## TMF-regulated nuclear protein 1 (TRNP1), Homo sapiens

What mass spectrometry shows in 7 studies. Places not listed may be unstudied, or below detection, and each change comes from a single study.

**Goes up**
  auxin-induced UPF1 depletion (6 h) vs DMSO — human HCT116 cells with auxin-inducible degron-tagged UPF1 — 2.1x (n=4)
  auxin-induced UPF1 depletion (12 h) vs DMSO — human HCT116 cells with auxin-inducible degron-tagged UPF1 — 2.3x (n=3)
  auxin-induced UPF1 depletion (15 h) vs DMSO — human HCT116 cells with auxin-inducible degron-tagged UPF1 — 1.9x (n=5)
  auxin-induced UPF1 depletion (18 h) vs DMSO — human HCT116 cells with auxin-inducible degron-tagged UPF1 — 1.7x (n=5)
  auxin-induced UPF1 depletion (24 h) vs DMSO — human HCT116 cells with auxin-inducible degron-tagged UPF1 — 1.5x (n=4)
  8 uM Bortezomib (4 h) vs untreated, proliferative cells — human IMR90 lung fibroblasts — 3.4x (n=4)
  8 uM Bortezomib (4 h) vs untreated, senescent cells — human IMR90 lung fibroblasts — 4.4x (n=4)

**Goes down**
  DMAG-17 (3 days) vs untreated — proliferative early-passage human IMR90 lung fibroblasts — quantified only in untreated (n=3)
  serum starvation (0.01% FBS, 1 day) vs complete medium — proliferative early-passage human IMR90 lung fibroblasts — quantified only in untreated (n=3)
  IFNγ plus LPS (48 h) vs untreated — macrophages differentiated from human induced pluripotent stem cells — quantified only in M0 untreated (n=3)
  IFNγ plus LPS vs IL-4 (48 h) — macrophages differentiated from human induced pluripotent stem cells — quantified only in M2 IL-4 (n=3)
  IFN-γ (24 h) vs no IFN-γ, both with PTP4A1 siRNA — human NCI-H1944 lung adenocarcinoma cells — 1.9x (n=3)
  IFN-γ (48 h) vs no IFN-γ, both with PTP4A1 siRNA — human NCI-H1944 lung adenocarcinoma cells — 1.5x (n=3)

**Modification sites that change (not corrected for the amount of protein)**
  S121 phosphorylation (Q6NT89): 10% serum (10 min) vs untreated — human ML-1 cells — 7.6x higher (n=4)
  S212 phosphorylation (Q6NT89): 10% serum (10 min) vs untreated — human ML-1 cells — 4.2x higher (n=4)
  S217 phosphorylation (Q6NT89): HBSS starvation (1 h) vs fed DMEM — human A549 cells — 1.9x lower (n=6)
  S224 phosphorylation (Q6NT89): Salmonella infection (30 min) vs uninfected — human HCT116 cells — 2.3x lower (n=3)
  S224 phosphorylation (Q6NT89): Salmonella infection for 2 h vs 30 min — human HCT116 cells — 1.8x higher (n=3)